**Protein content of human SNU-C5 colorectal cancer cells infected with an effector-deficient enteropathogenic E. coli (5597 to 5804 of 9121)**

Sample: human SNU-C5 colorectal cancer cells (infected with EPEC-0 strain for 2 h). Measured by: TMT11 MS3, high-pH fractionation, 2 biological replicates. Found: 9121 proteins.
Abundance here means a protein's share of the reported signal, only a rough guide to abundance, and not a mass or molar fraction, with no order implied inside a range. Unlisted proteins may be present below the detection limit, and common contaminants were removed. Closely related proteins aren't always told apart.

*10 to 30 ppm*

| gene | name | organism |
| --- | --- | --- |
| AAMDC | Mth938 domain-containing protein | Homo sapiens |
| ABHD6 | Monoacylglycerol lipase ABHD6 | Homo sapiens |
| ABL2 | Tyrosine-protein kinase ABL2 | Homo sapiens |
| AGAP1 | Arf-GAP with GTPase, ANK repeat and PH domain-containing protein 1 | Homo sapiens |
| AGO3 | Protein argonaute-3 | Homo sapiens |
| AHR | Aryl hydrocarbon receptor | Homo sapiens |
| AKAP10 | A-kinase anchor protein 10, mitochondrial | Homo sapiens |
| AKAP11 | A-kinase anchor protein 11 | Homo sapiens |
| amiA | N-acetylmuramoyl-L-alanine amidase AmiA | Escherichia coli |
| APPL2 | DCC-interacting protein 13-beta | Homo sapiens |
| ARHGAP11A | Rho GTPase-activating protein 11A | Homo sapiens |
| ARHGAP32 | Rho GTPase-activating protein 32 | Homo sapiens |
| ARHGEF28 | Rho guanine nucleotide exchange factor 28 | Homo sapiens |
| ASCC1 | Activating signal cointegrator 1 complex subunit 1 | Homo sapiens |
| ATG101 | Autophagy-related protein 101 | Homo sapiens |
| ATP13A3 | Polyamine-transporting ATPase 13A3 | Homo sapiens |
| atpE | ATP synthase subunit c | Escherichia coli |
| BDH2 | Dehydrogenase/reductase SDR family member 6 | Homo sapiens |
| bglX | Periplasmic beta-glucosidase | Escherichia coli |
| BLOC1S2 | Biogenesis of lysosome-related organelles complex 1 subunit 2 | Homo sapiens |
| CAMLG | Guided entry of tail-anchored proteins factor CAMLG | Homo sapiens |
| CASP8AP2 | CASP8-associated protein 2 | Homo sapiens |
| CBR3 | Carbonyl reductase [NADPH] 3 | Homo sapiens |
| CCNL2 | Cyclin-L2 | Homo sapiens |
| CD274 | Programmed cell death 1 ligand 1 | Homo sapiens |
| CDC37L1 | Hsp90 co-chaperone Cdc37-like 1 | Homo sapiens |
| CEBPB | CCAAT/enhancer-binding protein beta | Homo sapiens |
| CENPM | Centromere protein M | Homo sapiens |
| CHPF | Chondroitin sulfate synthase 2 | Homo sapiens |
| CHRAC1 | Chromatin accessibility complex protein 1 | Homo sapiens |
| CLEC16A | Protein CLEC16A | Homo sapiens |
| CLIC3 | Chloride intracellular channel protein 3 | Homo sapiens |
| CNNM3 | Metal transporter CNNM3 | Homo sapiens |
| CNOT6L | CCR4-NOT transcription complex subunit 6-like | Homo sapiens |
| COMMD1 | COMM domain-containing protein 1 | Homo sapiens |
| CORO2A | Coronin-2A | Homo sapiens |
| cydA | Cytochrome bd-I ubiquinol oxidase subunit 1 | Escherichia coli |
| DAB2IP | Disabled homolog 2-interacting protein | Homo sapiens |
| DCTN5 | Dynactin subunit 5 | Homo sapiens |
| DESI2 | Deubiquitinase DESI2 | Homo sapiens |
| DGAT1 | Diacylglycerol O-acyltransferase 1 | Homo sapiens |
| DHX33 | ATP-dependent RNA helicase DHX33 | Homo sapiens |
| DPAGT1 | UDP-N-acetylglucosamine--dolichyl-phosphate N-acetylglucosaminephosphotransferase | Homo sapiens |
| DPH2 | 2-(3-amino-3-carboxypropyl)histidine synthase subunit 2 | Homo sapiens |
| EEF1AKMT4 | EEF1A lysine methyltransferase 4 | Homo sapiens |
| ELF1 | ETS-related transcription factor Elf-1 | Homo sapiens |
| ENTPD5 | Nucleoside diphosphate phosphatase ENTPD5 | Homo sapiens |
| ETS1 | Protein C-ets-1 | Homo sapiens |
| fabF | 3-oxoacyl-[acyl-carrier-protein] synthase 2 | Escherichia coli |
| FBXL17 | F-box/LRR-repeat protein 17 | Homo sapiens |
| FBXO11 | F-box only protein 11 | Homo sapiens |
| folE | GTP cyclohydrolase 1 | Escherichia coli |
| FOXJ2 | Forkhead box protein J2 | Homo sapiens |
| FRA10AC1 | Protein FRA10AC1 | Homo sapiens |
| fruB | Multiphosphoryl transfer protein | Escherichia coli |
| GDAP1 | Ganglioside-induced differentiation-associated protein 1 | Homo sapiens |
| GGA3 | ADP-ribosylation factor-binding protein GGA3 | Homo sapiens |
| ghrB | Glyoxylate/hydroxypyruvate reductase B | Escherichia coli |
| glyQ | Glycine--tRNA ligase alpha subunit | Escherichia coli |
| GPATCH11 | G patch domain-containing protein 11 | Homo sapiens |
| GPR89B | Golgi pH regulator B | Homo sapiens |
| GUF1 | Translation factor GUF1, mitochondrial | Homo sapiens |
| H6PD | GDH/6PGL endoplasmic bifunctional protein | Homo sapiens |
| HELZ | Probable helicase with zinc finger domain | Homo sapiens |
| hisJ | Histidine-binding periplasmic protein | Escherichia coli |
| HLA-A | HLA class I histocompatibility antigen, A alpha chain | Homo sapiens |
| HSDL1 | Inactive hydroxysteroid dehydrogenase-like protein 1 | Homo sapiens |
| ICE2 | Little elongation complex subunit 2 | Homo sapiens |
| IFITM3 | Interferon-induced transmembrane protein 3 | Homo sapiens |
| IFNGR1 | Interferon gamma receptor 1 | Homo sapiens |
| IFRD1 | Interferon-related developmental regulator 1 | Homo sapiens |
| ihfB | Integration host factor subunit beta | Escherichia coli |
| INO80 | Chromatin-remodeling ATPase INO80 | Homo sapiens |
| INTS5 | Integrator complex subunit 5 | Homo sapiens |
| IRF2 | Interferon regulatory factor 2 | Homo sapiens |
| JADE2 | E3 ubiquitin-protein ligase Jade-2 | Homo sapiens |
| KANK1 | KN motif and ankyrin repeat domain-containing protein 1 | Homo sapiens |
| KDM5C | Lysine-specific demethylase 5C | Homo sapiens |
| KHNYN | Protein KHNYN | Homo sapiens |
| KLC4 | Kinesin light chain 4 | Homo sapiens |
| KRAS | GTPase KRas | Homo sapiens |
| LAGE3 | EKC/KEOPS complex subunit LAGE3 | Homo sapiens |
| LAMTOR3 | Ragulator complex protein LAMTOR3 | Homo sapiens |
| LRRC20 | Leucine-rich repeat-containing protein 20 | Homo sapiens |
| LRRFIP2 | Leucine-rich repeat flightless-interacting protein 2 | Homo sapiens |
| MAD2L2 | Mitotic spindle assembly checkpoint protein MAD2B | Homo sapiens |
| MAPK12 | Mitogen-activated protein kinase 12 | Homo sapiens |
| MARCHF6 | E3 ubiquitin-protein ligase MARCHF6 | Homo sapiens |
| MARVELD1 | MARVEL domain-containing protein 1 | Homo sapiens |
| MBNL2 | Muscleblind-like protein 2 | Homo sapiens |
| MDP1 | Magnesium-dependent phosphatase 1 | Homo sapiens |
| MED25 | Mediator of RNA polymerase II transcription subunit 25 | Homo sapiens |
| MED7 | Mediator of RNA polymerase II transcription subunit 7 | Homo sapiens |
| MIB1 | E3 ubiquitin-protein ligase MIB1 | Homo sapiens |
| minE | Cell division topological specificity factor | Escherichia coli |
| MINPP1 | Multiple inositol polyphosphate phosphatase 1 | Homo sapiens |
| MLLT1 | Protein ENL | Homo sapiens |
| MORC4 | MORC family CW-type zinc finger protein 4 | Homo sapiens |
| MRPL18 | Large ribosomal subunit protein uL18m | Homo sapiens |
| MRPL23 | Large ribosomal subunit protein uL23m | Homo sapiens |
| MTHFSD | Methenyltetrahydrofolate synthase domain-containing protein | Homo sapiens |
| MTMR12 | Myotubularin-related protein 12 | Homo sapiens |
| NAA40 | N-alpha-acetyltransferase 40 | Homo sapiens |
| NAPRT | Nicotinate phosphoribosyltransferase | Homo sapiens |
| NBEAL2 | Neurobeachin-like protein 2 | Homo sapiens |
| NBR1 | Next to BRCA1 gene 1 protein | Homo sapiens |
| NCK2 | Cytoplasmic protein NCK2 | Homo sapiens |
| NMT2 | Glycylpeptide N-tetradecanoyltransferase 2 | Homo sapiens |
| NR2C2AP | Nuclear receptor 2C2-associated protein | Homo sapiens |
| NSUN6 | tRNA (cytosine(72)-C(5))-methyltransferase NSUN6 | Homo sapiens |
| NUDT22 | Uridine diphosphate glucose pyrophosphatase NUDT22 | Homo sapiens |
| nuoF | NADH-quinone oxidoreductase subunit F | Escherichia coli |
| nuoG | NADH-quinone oxidoreductase subunit G | Escherichia coli |
| OSBP2 | Oxysterol-binding protein 2 | Homo sapiens |
| OSGEPL1 | tRNA N6-adenosine threonylcarbamoyltransferase, mitochondrial | Homo sapiens |
| OTUD5 | OTU domain-containing protein 5 | Homo sapiens |
| OXNAD1 | Oxidoreductase NAD-binding domain-containing protein 1 | Homo sapiens |
| PDF | Peptide deformylase, mitochondrial | Homo sapiens |
| pdxJ | Pyridoxine 5'-phosphate synthase | Escherichia coli |
| PHF23 | PHD finger protein 23 | Homo sapiens |
| PHKB | Phosphorylase b kinase regulatory subunit beta | Homo sapiens |
| PI4KA | Phosphatidylinositol 4-kinase alpha | Homo sapiens |
| PICK1 | PRKCA-binding protein | Homo sapiens |
| PIK3R2 | Phosphatidylinositol 3-kinase regulatory subunit beta | Homo sapiens |
| PIP4K2B | Phosphatidylinositol 5-phosphate 4-kinase type-2 beta | Homo sapiens |
| PLA2G12A | Group XIIA secretory phospholipase A2 | Homo sapiens |
| PLA2G4A | Cytosolic phospholipase A2 | Homo sapiens |
| PLEKHA2 | Pleckstrin homology domain-containing family A member 2 | Homo sapiens |
| POLR2M | DNA-directed RNA polymerase II subunit GRINL1A | Homo sapiens |
| PPIP5K1 | Inositol hexakisphosphate and diphosphoinositol-pentakisphosphate kinase 1 | Homo sapiens |
| PRKAR1B | cAMP-dependent protein kinase type I-beta regulatory subunit | Homo sapiens |
| proA | Gamma-glutamyl phosphate reductase | Escherichia coli |
| pspA | Phage shock protein A | Escherichia coli |
| PTAR1 | Protein prenyltransferase alpha subunit repeat-containing protein 1 | Homo sapiens |
| PTBP2 | Polypyrimidine tract-binding protein 2 | Homo sapiens |
| PXMP4 | Peroxisomal membrane protein 4 | Homo sapiens |
| pyrD | Dihydroorotate dehydrogenase (quinone) | Escherichia coli |
| R3HDM1 | R3H domain-containing protein 1 | Homo sapiens |
| RAB33B | Ras-related protein Rab-33B | Homo sapiens |
| RCE1 | CAAX prenyl protease 2 | Homo sapiens |
| recA | Protein RecA | Escherichia coli |
| RFX1 | MHC class II regulatory factor RFX1 | Homo sapiens |
| ribC | Riboflavin synthase | Escherichia coli |
| rplW | Large ribosomal subunit protein uL23 | Escherichia coli |
| rpsN | Small ribosomal subunit protein uS14 | Escherichia coli |
| SAPCD2 | Suppressor APC domain-containing protein 2 | Homo sapiens |
| SCAI | Protein SCAI | Homo sapiens |
| SCD | Stearoyl-CoA desaturase | Homo sapiens |
| secB | Protein-export protein SecB | Escherichia coli |
| selD | Selenide, water dikinase | Escherichia coli |
| SELENOS | Selenoprotein S | Homo sapiens |
| SEPTIN3 | Neuronal-specific septin-3 | Homo sapiens |
| SEPTIN6 | Septin-6 | Homo sapiens |
| SGSM3 | Small G protein signaling modulator 3 | Homo sapiens |
| SH3YL1 | SH3 domain-containing YSC84-like protein 1 | Homo sapiens |
| SIRT3 | NAD-dependent protein deacetylase sirtuin-3, mitochondrial | Homo sapiens |
| SIRT6 | NAD-dependent protein deacylase sirtuin-6 | Homo sapiens |
| SLC20A2 | Sodium-dependent phosphate transporter 2 | Homo sapiens |
| SLC25A4 | ADP/ATP translocase 1 | Homo sapiens |
| SNCG | Gamma-synuclein | Homo sapiens |
| SNTB1 | Beta-1-syntrophin | Homo sapiens |
| SNX7 | Sorting nexin-7 | Homo sapiens |
| SP140L | Nuclear body protein SP140-like protein | Homo sapiens |
| speD | S-adenosylmethionine decarboxylase proenzyme | Escherichia coli |
| SPPL2A | Signal peptide peptidase-like 2A | Homo sapiens |
| SSBP4 | Single-stranded DNA-binding protein 4 | Homo sapiens |
| STARD13 | StAR-related lipid transfer protein 13 | Homo sapiens |
| STARD7 | StAR-related lipid transfer protein 7, mitochondrial | Homo sapiens |
| STAT2 | Signal transducer and activator of transcription 2 | Homo sapiens |
| SVIP | Small VCP/p97-interacting protein | Homo sapiens |
| TERF1 | Telomeric repeat-binding factor 1 | Homo sapiens |
| tgt | Queuine tRNA-ribosyltransferase | Escherichia coli |
| TLR3 | Toll-like receptor 3 | Homo sapiens |
| TMEM102 | Transmembrane protein 102 | Homo sapiens |
| TMEM115 | Transmembrane protein 115 | Homo sapiens |
| TMEM259 | Membralin | Homo sapiens |
| TP73 | Tumor protein p73 | Homo sapiens |
| TRAF4 | TNF receptor-associated factor 4 | Homo sapiens |
| TSC1 | Hamartin | Homo sapiens |
| TSEN34 | tRNA-splicing endonuclease subunit Sen34 | Homo sapiens |
| TSEN54 | tRNA-splicing endonuclease subunit Sen54 | Homo sapiens |
| TTC17 | Tetratricopeptide repeat protein 17 | Homo sapiens |
| TTC33 | Tetratricopeptide repeat protein 33 | Homo sapiens |
| TUBB8 | Tubulin beta-8 chain | Homo sapiens |
| TUBGCP5 | Gamma-tubulin complex component 5 | Homo sapiens |
| TYW5 | tRNA wybutosine-synthesizing protein 5 | Homo sapiens |
| UBAP1 | Ubiquitin-associated protein 1 | Homo sapiens |
| UBE2A | Ubiquitin-conjugating enzyme E2 A | Homo sapiens |
| USE1 | Vesicle transport protein USE1 | Homo sapiens |
| USP22 | Ubiquitin carboxyl-terminal hydrolase 22 | Homo sapiens |
| USP25 | Ubiquitin carboxyl-terminal hydrolase 25 | Homo sapiens |
| USP33 | Ubiquitin carboxyl-terminal hydrolase 33 | Homo sapiens |
| USP42 | Ubiquitin carboxyl-terminal hydrolase 42 | Homo sapiens |
| UTP23 | rRNA-processing protein UTP23 homolog | Homo sapiens |
| UXS1 | UDP-glucuronic acid decarboxylase 1 | Homo sapiens |
| WEE1 | Wee1-like protein kinase | Homo sapiens |
| XPA | DNA repair protein complementing XP-A cells | Homo sapiens |
| ybiS | Probable L,D-transpeptidase YbiS | Escherichia coli |
| ydfG | NADP-dependent 3-hydroxy acid dehydrogenase YdfG | Escherichia coli |
| YIPF5 | Protein YIPF5 | Homo sapiens |
| ZBTB21 | Zinc finger and BTB domain-containing protein 21 | Homo sapiens |
| ZCRB1 | Zinc finger CCHC-type and RNA-binding motif-containing protein 1 | Homo sapiens |
| ZFAND6 | AN1-type zinc finger protein 6 | Homo sapiens |
| ZNF14 | Zinc finger protein 14 | Homo sapiens |
| ZNF280C | Zinc finger protein 280C | Homo sapiens |
| ZNF649 | Zinc finger protein 649 | Homo sapiens |
| ZNF740 | Zinc finger protein 740 | Homo sapiens |
| ZNF770 | Zinc finger protein 770 | Homo sapiens |